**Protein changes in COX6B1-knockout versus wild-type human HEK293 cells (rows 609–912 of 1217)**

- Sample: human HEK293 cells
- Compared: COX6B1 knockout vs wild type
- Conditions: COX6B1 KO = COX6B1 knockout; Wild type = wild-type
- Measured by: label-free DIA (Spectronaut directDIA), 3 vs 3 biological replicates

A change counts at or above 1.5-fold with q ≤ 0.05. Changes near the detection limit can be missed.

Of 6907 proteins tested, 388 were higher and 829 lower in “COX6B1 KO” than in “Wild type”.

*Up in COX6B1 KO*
- GGPS1 (Geranylgeranyl pyrophosphate synthase) [1.6x, 3/3 agree]
- CERS4 (Ceramide synthase 4) [1.6x, 3/3 agree]
- PHF21A (PHD finger protein 21A) [1.6x, 3/3 agree]
- DNASE2 (Deoxyribonuclease-2-alpha) [1.6x, 3/3 agree]
- TM7SF2 (Delta(14)-sterol reductase TM7SF2) [1.6x, 3/3 agree]
- C11orf54 (Ester hydrolase C11orf54) [1.6x, 3/3 agree]
- CASP6 (Caspase-6) [1.6x, 3/3 agree]
- DHCR24 (Delta(24)-sterol reductase) [1.6x, 3/3 agree]
- DHRS11 (Dehydrogenase/reductase SDR family member 11) [1.6x, 3/3 agree]
- FAM169A (Soluble lamin-associated protein of 75 kDa) [1.6x, 3/3 agree]
- BPGM (Bisphosphoglycerate mutase) [1.6x, 3/3 agree]
- PTPN6 (Tyrosine-protein phosphatase non-receptor type 6) [1.6x, 3/3 agree]
- MELTF (Melanotransferrin) [1.6x, 3/3 agree]
- QNG1 (Queuosine 5'-phosphate N-glycosylase/hydrolase) [1.6x, 3/3 agree]
- STMN1 (Stathmin) [1.6x, 3/3 agree]
- DOCK6 (Dedicator of cytokinesis protein 6) [1.6x, 3/3 agree]
- MBOAT7 (Membrane-bound acylglycerophosphatidylinositol O-acyltransferase MBOAT7) [1.6x, 3/3 agree]
- TK1 (Thymidine kinase, cytosolic) [1.6x, 3/3 agree]
- CRYZL1 (Quinone oxidoreductase-like protein 1) [1.6x, 3/3 agree]
- GMPR (GMP reductase 1) [1.6x, 2/2 agree]
- ITGA3 (Integrin alpha-3) [1.6x, 3/3 agree]
- CCNA2 (Cyclin-A2) [1.6x, 3/3 agree]
- PALM (Paralemmin-1) [1.6x, 3/3 agree]
- MAPRE3 (Microtubule-associated protein RP/EB family member 3) [1.6x, 3/3 agree]
- CKAP2 (Cytoskeleton-associated protein 2) [1.6x, 3/3 agree]
- ACY1 (Aminoacylase-1) [1.6x, 3/3 agree]
- HMGN2 (Non-histone chromosomal protein HMG-17) [1.6x, 3/3 agree]
- CAV1 (Caveolin-1) [1.6x, 3/3 agree]
- PANK4 (4'-phosphopantetheine phosphatase) [1.6x, 3/3 agree]
- KRT18 (Keratin, type I cytoskeletal 18) [1.6x, 3/3 agree]
- TMBIM1 (Protein lifeguard 3) [1.6x, 3/3 agree]
- NRM (Nurim) [1.6x, 3/3 agree]
- SH3BGRL (Adapter SH3BGRL) [1.6x, 3/3 agree]
- DLGAP5 (Disks large-associated protein 5) [1.6x, 3/3 agree]
- TBCK (TBC domain-containing protein kinase-like protein) [1.6x, 3/3 agree]
- MCC (Colorectal mutant cancer protein) [1.6x, 3/3 agree]
- DCAF15 (DDB1- and CUL4-associated factor 15) [1.6x, 3/3 agree]
- RSRC2 (Arginine/serine-rich coiled-coil protein 2) [1.6x, 3/3 agree]
- UBA1 (Ubiquitin-like modifier-activating enzyme 1) [1.6x, 3/3 agree]
- BAD (Bcl2-associated agonist of cell death) [1.6x, 3/3 agree]
- TDRD7 (Tudor domain-containing protein 7) [1.6x, 2/2 agree]
- ACSF2 (Medium-chain acyl-CoA ligase ACSF2, mitochondrial) [1.6x, 3/3 agree]
- CNN3 (Calponin-3) [1.6x, 3/3 agree]
- SDF2 (Stromal cell-derived factor 2) [1.6x, 3/3 agree]
- TES (Testin) [1.6x, 3/3 agree]
- CERT1 (Ceramide transfer protein) [1.6x, 3/3 agree]
- SYNJ1 (Synaptojanin-1) [1.6x, 3/3 agree]
- BASP1 (Brain acid soluble protein 1) [1.6x, 3/3 agree]
- MAP1B (Microtubule-associated protein 1B) [1.6x, 3/3 agree]
- ISYNA1 (Inositol-3-phosphate synthase 1) [1.6x, 3/3 agree]
- CLGN (Calmegin) [1.6x, 3/3 agree]
- LMAN2L (VIP36-like protein) [1.6x, 3/3 agree]
- CORO1B (Coronin-1B) [1.6x, 3/3 agree]
- TRIM56 (E3 ubiquitin-protein ligase TRIM56) [1.6x, 3/3 agree]
- SPECC1L (Cytospin-A) [1.6x, 3/3 agree]
- NMNAT1 (Nicotinamide/nicotinic acid mononucleotide adenylyltransferase 1) [1.6x, 3/3 agree]
- CDC42EP1 (Cdc42 effector protein 1) [1.6x, 3/3 agree]
- ZEB1 (Zinc finger E-box-binding homeobox 1) [1.6x, 3/3 agree]
- CDK19 (Cyclin-dependent kinase 19) [1.6x, 3/3 agree]
- CIT (Citron Rho-interacting kinase) [1.6x, 3/3 agree]
- RNF5 (E3 ubiquitin-protein ligase RNF5) [1.6x, 3/3 agree]
- SMPD1 (Sphingomyelin phosphodiesterase) [1.6x, 3/3 agree]
- ACTA2 (Actin, aortic smooth muscle) [1.6x, 3/3 agree]
- MAGED2 (Melanoma-associated antigen D2) [1.6x, 3/3 agree]
- DAB2 (Disabled homolog 2) [1.6x, 3/3 agree]
- CDCA3 (Cell division cycle-associated protein 3) [1.6x, 3/3 agree]
- ERP29 (Endoplasmic reticulum resident protein 29) [1.6x, 3/3 agree]
- NES (Nestin) [1.6x, 3/3 agree]
- PLOD3 (Multifunctional procollagen lysine hydroxylase and glycosyltransferase LH3) [1.6x, 3/3 agree]
- PNMA2 (Paraneoplastic antigen Ma2) [1.6x, 3/3 agree]
- FOXP1 (Forkhead box protein P1) [1.6x, 3/3 agree]
- BRD2 (Bromodomain-containing protein 2) [1.6x, 3/3 agree]
- ALS2 (Alsin) [1.6x, 3/3 agree]
- FBXO5 (F-box only protein 5) [1.6x, 3/3 agree]
- USP14 (Ubiquitin carboxyl-terminal hydrolase 14) [1.6x, 3/3 agree]
- SPC25 (Kinetochore protein Spc25) [1.6x, 3/3 agree]
- RHEB (GTP-binding protein Rheb) [1.5x, 3/3 agree]
- TYMS (Thymidylate synthase) [1.5x, 3/3 agree]
- ZNF800 (Zinc finger protein 800) [1.5x, 2/2 agree]
- ACBD7 (Acyl-CoA-binding domain-containing protein 7) [1.5x, 3/3 agree]
- GLIPR2 (Golgi-associated plant pathogenesis-related protein 1) [1.5x, 3/3 agree]
- SPINT1 (Kunitz-type protease inhibitor 1) [1.5x, 3/3 agree]
- ERP44 (Endoplasmic reticulum resident protein 44) [1.5x, 3/3 agree]
- STING1 (Stimulator of interferon genes protein) [1.5x, 3/3 agree]
- MCFD2 (Multiple coagulation factor deficiency protein 2) [1.5x, 3/3 agree]
- BLTP3A (Bridge-like lipid transfer protein family member 3A) [1.5x, 3/3 agree]
- EPDR1 (Mammalian ependymin-related protein 1) [1.5x, 3/3 agree]
- SHTN1 (Shootin-1) [1.5x, 3/3 agree]
- TPM3 (Tropomyosin alpha-3 chain) [1.5x, 3/3 agree]
- TRIP10 (Cdc42-interacting protein 4) [1.5x, 3/3 agree]
- PGM3 (Phosphoacetylglucosamine mutase) [1.5x, 3/3 agree]
- GIGYF1 (GRB10-interacting GYF protein 1) [1.5x, 3/3 agree]
- MANBA (Beta-mannosidase) [1.5x, 3/3 agree]
- AHNAK (Neuroblast differentiation-associated protein AHNAK) [1.5x, 3/3 agree]
- KIF13B (Kinesin-like protein KIF13B) [1.5x, 3/3 agree]
- LRP1 (Prolow-density lipoprotein receptor-related protein 1) [1.5x, 3/3 agree]
- MYO6 (Unconventional myosin-VI) [1.5x, 3/3 agree]
- LUZP1 (Leucine zipper protein 1) [1.5x, 3/3 agree]
- RAMAC (RNA guanine-N7 methyltransferase activating subunit) [1.5x, 3/3 agree]
- ILVBL (2-hydroxyacyl-CoA lyase 2) [1.5x, 3/3 agree]
- GNL1 (Guanine nucleotide-binding protein-like 1) [1.5x, 3/3 agree]
- CNPY2 (Protein canopy homolog 2) [1.5x, 3/3 agree]
- MRS2 (Magnesium transporter MRS2 homolog, mitochondrial) [1.5x, 3/3 agree]
- SPICE1 (Spindle and centriole-associated protein 1) [1.5x, 3/3 agree]
- ATG5 (Autophagy protein 5) [1.5x, 3/3 agree]
- IFI30 (Gamma-interferon-inducible lysosomal thiol reductase) [1.5x, 3/3 agree]
- TPP1 (Tripeptidyl-peptidase 1) [1.5x, 3/3 agree]
- FHIP2A (FHF complex subunit HOOK interacting protein 2A) [1.5x, 3/3 agree]
- NUF2 (Kinetochore protein Nuf2) [1.5x, 3/3 agree]
- MYH11 (Myosin-11) [1.5x, 3/3 agree]
- NDC80 (Kinetochore protein NDC80 homolog) [1.5x, 3/3 agree]
- UBXN6 (UBX domain-containing protein 6) [1.5x, 3/3 agree]
- NR2C2AP (Nuclear receptor 2C2-associated protein) [1.5x, 3/3 agree]
- WBP2 (WW domain-binding protein 2) [1.5x, 3/3 agree]
- CMAS (N-acylneuraminate cytidylyltransferase) [1.5x, 3/3 agree]
- IQCB1 (IQ calmodulin-binding motif-containing protein 1) [1.5x, 3/3 agree]
- STOM (Stomatin) [1.5x, 3/3 agree]
- JMJD1C (Probable JmjC domain-containing histone demethylation protein 2C) [1.5x, 3/3 agree]
- DYRK1A (Dual specificity tyrosine-phosphorylation-regulated kinase 1A) [1.5x, 3/3 agree]
- PHF1 (PHD finger protein 1) [1.5x, 3/3 agree]
- HMGCL (Hydroxymethylglutaryl-CoA lyase, mitochondrial) [1.5x, 3/3 agree]
- KANK2 (KN motif and ankyrin repeat domain-containing protein 2) [1.5x, 3/3 agree]
- VPS37B (Vacuolar protein sorting-associated protein 37B) [1.5x, 3/3 agree]
- PPCS (Phosphopantothenate--cysteine ligase) [1.5x, 3/3 agree]
- LRCH4 (Leucine-rich repeat and calponin homology domain-containing protein 4) [1.5x, 3/3 agree]
- MSI1 (RNA-binding protein Musashi homolog 1) [1.5x, 3/3 agree]
- DDAH1 (N(G),N(G)-dimethylarginine dimethylaminohydrolase 1) [1.5x, 3/3 agree]
- ACBD5 (Acyl-CoA-binding domain-containing protein 5) [1.5x, 3/3 agree]
- PGM1 (Phosphoglucomutase-1) [1.5x, 3/3 agree]
- ZC3HC1 (Zinc finger C3HC-type protein 1) [1.5x, 3/3 agree]
- COL12A1 (Collagen alpha-1(XII) chain) [1.5x, 3/3 agree]
- ABLIM1 (Actin-binding LIM protein 1) [1.5x, 3/3 agree]

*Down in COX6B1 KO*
- ANOS1 (Anosmin-1) [2.1x, 3/3 agree]
- MRPL34 (Large ribosomal subunit protein bL34m) [2.1x, 3/3 agree]
- MRPS28 (Small ribosomal subunit protein bS1m) [2.1x, 3/3 agree]
- ZNHIT1 (Zinc finger HIT domain-containing protein 1) [2.1x, 2/2 agree]
- SENP5 (Sentrin-specific protease 5) [2.1x, 3/3 agree]
- MRPL9 (Large ribosomal subunit protein bL9m) [2.1x, 3/3 agree]
- TINF2 (TERF1-interacting nuclear factor 2) [2.1x, 2/2 agree]
- THEM6 (Protein THEM6) [2.1x, 3/3 agree]
- PSMF1 (Proteasome inhibitor PI31 subunit) [2.1x, 3/3 agree]
- NSDHL (Sterol-4-alpha-carboxylate 3-dehydrogenase, decarboxylating) [2.1x, 3/3 agree]
- MRPL47 (Large ribosomal subunit protein uL29m) [2.1x, 3/3 agree]
- TIMM17A (Mitochondrial import inner membrane translocase subunit Tim17-A) [2.1x, 3/3 agree]
- LGALS3BP (Galectin-3-binding protein) [2.1x, 3/3 agree]
- LAMA5 (Laminin subunit alpha-5) [2.1x, 3/3 agree]
- COQ7 (NADPH-dependent 3-demethoxyubiquinone 3-hydroxylase, mitochondrial) [2.1x, 3/3 agree]
- MRPL48 (Large ribosomal subunit protein mL48) [2.1x, 3/3 agree]
- MRPL37 (Large ribosomal subunit protein mL37) [2.1x, 3/3 agree]
- EPHA7 (Ephrin type-A receptor 7) [2x, 3/3 agree]
- SCO2 (Protein SCO2 homolog, mitochondrial) [2x, 3/3 agree]
- NDUFB10 (NADH dehydrogenase [ubiquinone] 1 beta subcomplex subunit 10) [2x, 3/3 agree]
- ECSIT (Evolutionarily conserved signaling intermediate in Toll pathway, mitochondrial) [2x, 3/3 agree]
- PTCD3 (Small ribosomal subunit protein mS39) [2x, 3/3 agree]
- ITM2C (Integral membrane protein 2C) [2x, 3/3 agree]
- NOB1 (RNA-binding protein NOB1) [2x, 3/3 agree]
- HDHD5 (Haloacid dehalogenase-like hydrolase domain-containing 5) [2x, 3/3 agree]
- MCAT (Malonyl-CoA-acyl carrier protein transacylase, mitochondrial) [2x, 3/3 agree]
- IDI1 (Isopentenyl-diphosphate Delta-isomerase 1) [2x, 3/3 agree]
- MRPS10 (Small ribosomal subunit protein uS10m) [2x, 3/3 agree]
- ESF1 (ESF1 homolog) [2x, 3/3 agree]
- UQCC3 (Ubiquinol-cytochrome-c reductase complex assembly factor 3) [2x, 3/3 agree]
- SCO1 (Protein SCO1 homolog, mitochondrial) [2x, 3/3 agree]
- SLC12A2 (Solute carrier family 12 member 2) [2x, 3/3 agree]
- MRPL11 (Large ribosomal subunit protein uL11m) [2x, 3/3 agree]
- RFTN1 (Raftlin) [2x, 3/3 agree]
- NFXL1 (NF-X1-type zinc finger protein NFXL1) [2x, 3/3 agree]
- KGD4 (Alpha-ketoglutarate dehydrogenase component 4) [2x, 3/3 agree]
- PANK2 (Pantothenate kinase 2, mitochondrial) [2x, 3/3 agree]
- RBIS (Ribosomal biogenesis factor) [2x, 2/2 agree]
- L1RE1 (LINE-1 retrotransposable element ORF1 protein) [2x, 3/3 agree]
- SIRPA (Tyrosine-protein phosphatase non-receptor type substrate 1) [2x, 3/3 agree]
- MRPL15 (Large ribosomal subunit protein uL15m) [2x, 3/3 agree]
- POLR3D (DNA-directed RNA polymerase III subunit RPC4) [2x, 3/3 agree]
- TUFM (Elongation factor Tu, mitochondrial) [2x, 3/3 agree]
- NBR1 (Next to BRCA1 gene 1 protein) [2x, 3/3 agree]
- EFCAB14 (EF-hand calcium-binding domain-containing protein 14) [2x, 2/2 agree]
- NKX2-4 (Homeobox protein Nkx-2.4) [2x, 3/3 agree]
- RDH13 (Retinol dehydrogenase 13) [2x, 3/3 agree]
- CDS2 (Phosphatidate cytidylyltransferase 2) [2x, 3/3 agree]
- NTHL1 (Endonuclease III-like protein 1) [2x, 3/3 agree]
- SLC6A15 (Sodium-dependent neutral amino acid transporter B(0)AT2) [2x, 3/3 agree]
- MTERF3 (Transcription termination factor 3, mitochondrial) [2x, 3/3 agree]
- MRPL22 (Large ribosomal subunit protein uL22m) [2x, 3/3 agree]
- TSEN34 (tRNA-splicing endonuclease subunit Sen34) [2x, 3/3 agree]
- MRPL2 (Large ribosomal subunit protein uL2m) [2x, 3/3 agree]
- ZNHIT6 (Box C/D snoRNA protein 1) [2x, 3/3 agree]
- LRP4 (Low-density lipoprotein receptor-related protein 4) [2x, 2/2 agree]
- CADM4 (Cell adhesion molecule 4) [2x, 3/3 agree]
- MRPS31 (Small ribosomal subunit protein mS31) [2x, 3/3 agree]
- ADISSP (Adipose-secreted signaling protein) [1.9x, 3/3 agree]
- MRPL50 (Large ribosomal subunit protein mL50) [1.9x, 3/3 agree]
- NUDT8 (Mitochondrial coenzyme A diphosphatase NUDT8) [1.9x, 3/3 agree]
- DUS2 (tRNA-dihydrouridine(20) synthase [NAD(P)+]-like) [1.9x, 3/3 agree]
- FREM2 (FRAS1-related extracellular matrix protein 2) [1.9x, 3/3 agree]
- HMOX2 (Heme oxygenase 2) [1.9x, 3/3 agree]
- MIGA1 (Mitoguardin 1) [1.9x, 2/2 agree]
- XPNPEP3 (Xaa-Pro aminopeptidase 3) [1.9x, 3/3 agree]
- UQCRC2 (Cytochrome b-c1 complex subunit 2, mitochondrial) [1.9x, 3/3 agree]
- CRNKL1 (Crooked neck-like protein 1) [1.9x, 3/3 agree]
- NRCAM (Neuronal cell adhesion molecule) [1.9x, 3/3 agree]
- MGRN1 (E3 ubiquitin-protein ligase MGRN1) [1.9x, 2/2 agree]
- RRBP1 (Ribosome-binding protein 1) [1.9x, 3/3 agree]
- NDUFB6 (NADH dehydrogenase [ubiquinone] 1 beta subcomplex subunit 6) [1.9x, 3/3 agree]
- MT-CYB (Cytochrome b) [1.9x, 3/3 agree]
- GOT2 (Aspartate aminotransferase, mitochondrial) [1.9x, 3/3 agree]
- LDLR (Low-density lipoprotein receptor) [1.9x, 3/3 agree]
- TRMT61A (tRNA (adenine(58)-N(1))-methyltransferase catalytic subunit TRMT61A) [1.9x, 3/3 agree]
- FITM2 (Acyl-coenzyme A diphosphatase FITM2) [1.9x, 3/3 agree]
- BCL2L11 (Bcl-2-like protein 11) [1.9x, 2/2 agree]
- NDUFAF3 (NADH dehydrogenase [ubiquinone] 1 alpha subcomplex assembly factor 3) [1.9x, 3/3 agree]
- DESI1 (Desumoylating isopeptidase 1) [1.9x, 3/3 agree]
- SKI (Ski oncogene) [1.9x, 3/3 agree]
- XPC (DNA repair protein complementing XP-C cells) [1.9x, 3/3 agree]
- TRMU (Mitochondrial tRNA-specific 2-thiouridylase 1) [1.9x, 3/3 agree]
- UQCRB (Cytochrome b-c1 complex subunit 7) [1.9x, 3/3 agree]
- SLC25A1 (Tricarboxylate transport protein, mitochondrial) [1.9x, 3/3 agree]
- TIMM10B (Mitochondrial import inner membrane translocase subunit Tim10 B) [1.9x, 3/3 agree]
- PRR3 (Proline-rich protein 3) [1.9x, 3/3 agree]
- PTCD1 (Pentatricopeptide repeat-containing protein 1, mitochondrial) [1.9x, 3/3 agree]
- SLC1A5 (Neutral amino acid transporter B(0)) [1.9x, 3/3 agree]
- SLC35F2 (Solute carrier family 35 member F2) [1.9x, 3/3 agree]
- MRPL46 (Large ribosomal subunit protein mL46) [1.9x, 3/3 agree]
- GTPBP8 (GTP-binding protein 8) [1.9x, 3/3 agree]
- UBL3 (Ubiquitin-like protein 3) [1.9x, 2/2 agree]
- OBSL1 (Obscurin-like protein 1) [1.9x, 3/3 agree]
- COX5A (Cytochrome c oxidase subunit 5A, mitochondrial) [1.9x, 3/3 agree]
- NDUFAF1 (Complex I intermediate-associated protein 30, mitochondrial) [1.9x, 3/3 agree]
- POLR3E (DNA-directed RNA polymerase III subunit RPC5) [1.9x, 3/3 agree]
- MRPL20 (Large ribosomal subunit protein bL20m) [1.9x, 3/3 agree]
- ACAD8 (Isobutyryl-CoA dehydrogenase, mitochondrial) [1.9x, 2/2 agree]
- ACSF3 (Malonate--CoA ligase ACSF3, mitochondrial) [1.9x, 3/3 agree]
- EFNB2 (Ephrin-B2) [1.9x, 3/3 agree]
- RBFA (Putative ribosome-binding factor A, mitochondrial) [1.9x, 2/2 agree]
- SEC11C (Signal peptidase complex catalytic subunit SEC11C) [1.9x, 2/2 agree]
- MRPL53 (Large ribosomal subunit protein mL53) [1.9x, 3/3 agree]
- TRIM26 (Tripartite motif-containing protein 26) [1.8x, 3/3 agree]
- IFT20 (Intraflagellar transport protein 20 homolog) [1.8x, 3/3 agree]
- HOXB9 (Homeobox protein Hox-B9) [1.8x, 3/3 agree]
- MCEE (Methylmalonyl-CoA epimerase, mitochondrial) [1.8x, 3/3 agree]
- MAPK12 (Mitogen-activated protein kinase 12) [1.8x, 3/3 agree]
- SUOX (Sulfite oxidase, mitochondrial) [1.8x, 2/2 agree]
- PTPRA (Receptor-type tyrosine-protein phosphatase alpha) [1.8x, 3/3 agree]
- ARPC1A (Actin-related protein 2/3 complex subunit 1A) [1.8x, 3/3 agree]
- ITFG1 (T-cell immunomodulatory protein) [1.8x, 3/3 agree]
- ZNF740 (Zinc finger protein 740) [1.8x, 2/2 agree]
- ECE1 (Endothelin-converting enzyme 1) [1.8x, 3/3 agree]
- RBM3 (RNA-binding protein 3) [1.8x, 3/3 agree]
- TOPORS (E3 ubiquitin-protein ligase Topors) [1.8x, 2/2 agree]
- HOXC13 (Homeobox protein Hox-C13) [1.8x, 3/3 agree]
- KLHL13 (Kelch-like protein 13) [1.8x, 2/2 agree]
- CCDC8 (Coiled-coil domain-containing protein 8) [1.8x, 3/3 agree]
- ABCC1 (Multidrug resistance-associated protein 1) [1.8x, 3/3 agree]
- COX7A2L (Cytochrome c oxidase subunit 7A2-like, mitochondrial) [1.8x, 3/3 agree]
- MIS18BP1 (Mis18-binding protein 1) [1.8x, 3/3 agree]
- UNG (Uracil-DNA glycosylase) [1.8x, 3/3 agree]
- MTMR3 (Phosphatidylinositol-3,5-bisphosphate 3-phosphatase MTMR3) [1.8x, 2/2 agree]
- CMTM4 (CKLF-like MARVEL transmembrane domain-containing protein 4) [1.8x, 2/2 agree]
- PLCB1 (1-phosphatidylinositol 4,5-bisphosphate phosphodiesterase beta-1) [1.8x, 3/3 agree]
- TYW1 (S-adenosyl-L-methionine-dependent tRNA 4-demethylwyosine synthase TYW1) [1.8x, 2/2 agree]
- TCAF1 (TRPM8 channel-associated factor 1) [1.8x, 3/3 agree]
- MPST (3-mercaptopyruvate sulfurtransferase) [1.8x, 3/3 agree]
- MOCS3 (Adenylyltransferase and sulfurtransferase MOCS3) [1.8x, 3/3 agree]
- UGT8 (2-hydroxyacylsphingosine 1-beta-galactosyltransferase) [1.8x, 3/3 agree]
- ERCC1 (DNA excision repair protein ERCC-1) [1.8x, 3/3 agree]
- SLC39A1 (Zinc transporter ZIP1) [1.8x, 3/3 agree]
- DSTN (Destrin) [1.8x, 3/3 agree]
- CRCP (DNA-directed RNA polymerase III subunit RPC9) [1.8x, 3/3 agree]
- CLN3 (Battenin) [1.8x, 3/3 agree]
- EXD2 (Exonuclease 3'-5' domain-containing protein 2) [1.8x, 3/3 agree]
- ITGA4 (Integrin alpha-4) [1.8x, 3/3 agree]
- NLE1 (Notchless protein homolog 1) [1.8x, 3/3 agree]
- COQ8B (Atypical kinase COQ8B, mitochondrial) [1.8x, 3/3 agree]
- CD46 (Membrane cofactor protein) [1.8x, 3/3 agree]
- SDR39U1 (Epimerase family protein SDR39U1) [1.8x, 3/3 agree]
- TNFRSF10A (Tumor necrosis factor receptor superfamily member 10A) [1.8x, 3/3 agree]
- PIGW (Glucosaminyl-phosphatidylinositol-acyltransferase PIGW) [1.8x, 3/3 agree]
- C8orf82 (UPF0598 protein C8orf82) [1.8x, 3/3 agree]
- ZNF830 (Zinc finger protein 830) [1.8x, 3/3 agree]
- SLC4A2 (Anion exchange protein 2) [1.8x, 3/3 agree]
- MICOS13 (MICOS complex subunit MIC13) [1.8x, 3/3 agree]
- MMAB (Corrinoid adenosyltransferase MMAB) [1.8x, 3/3 agree]
- ANGEL2 (Protein angel homolog 2) [1.8x, 3/3 agree]
- ITPA (Inosine triphosphate pyrophosphatase) [1.8x, 3/3 agree]
- WWP2 (NEDD4-like E3 ubiquitin-protein ligase WWP2) [1.8x, 2/2 agree]
- USP33 (Ubiquitin carboxyl-terminal hydrolase 33) [1.8x, 3/3 agree]
- ERCC4 (DNA repair endonuclease XPF) [1.8x, 3/3 agree]
- RIDA (2-iminobutanoate/2-iminopropanoate deaminase) [1.8x, 3/3 agree]
- PPIL2 (RING-type E3 ubiquitin-protein ligase PPIL2) [1.8x, 3/3 agree]
- DARS2 (Aspartate--tRNA ligase, mitochondrial) [1.8x, 3/3 agree]
- TNRC6A (Trinucleotide repeat-containing gene 6A protein) [1.8x, 2/2 agree]
- TWNK (Twinkle mtDNA helicase) [1.8x, 3/3 agree]
- SNX17 (Sorting nexin-17) [1.8x, 3/3 agree]
- UQCRC1 (Cytochrome b-c1 complex subunit 1, mitochondrial) [1.8x, 3/3 agree]
- GK (Glycerol kinase) [1.8x, 3/3 agree]
- PDF (Peptide deformylase, mitochondrial) [1.7x, 2/2 agree]
- SLC29A1 (Equilibrative nucleoside transporter 1) [1.7x, 3/3 agree]
- FKBP1A (Peptidyl-prolyl cis-trans isomerase FKBP1A) [1.7x, 3/3 agree]
- CARS2 (Probable cysteine--tRNA ligase, mitochondrial) [1.7x, 3/3 agree]
- IL6ST (Interleukin-6 receptor subunit beta) [1.7x, 2/2 agree]
- PRKD1 (Serine/threonine-protein kinase D1) [1.7x, 3/3 agree]
- GNB1L (Guanine nucleotide-binding protein subunit beta-like protein 1) [1.7x, 3/3 agree]
- MPP1 (55 kDa erythrocyte membrane protein) [1.7x, 3/3 agree]
- MTFP1 (Mitochondrial fission process protein 1) [1.7x, 3/3 agree]